**RNF103-CHMP3, RNF103-CHMP3 readthrough, Homo sapiens**

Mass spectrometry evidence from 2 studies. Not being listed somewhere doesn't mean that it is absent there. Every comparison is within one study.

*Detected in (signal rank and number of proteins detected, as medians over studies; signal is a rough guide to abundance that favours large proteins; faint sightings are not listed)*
- right atrium  no. 2800 of 5300 (1 study)
- left atrium  no. 2800 of 5300 (1 study)
- left ventricle  no. 2800 of 5000 (1 study)
- K562 cells  no. 4000 of 6100 (1 study)

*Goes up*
- heat shock (1 h recovery) vs mock shock, in NP-40-soluble proteins of human K562 cells: 1.4-fold (n=3)

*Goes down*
- heat shock (0 h recovery) vs mock shock, in NP-40-soluble proteins of human K562 cells: 1.4-fold (n=3)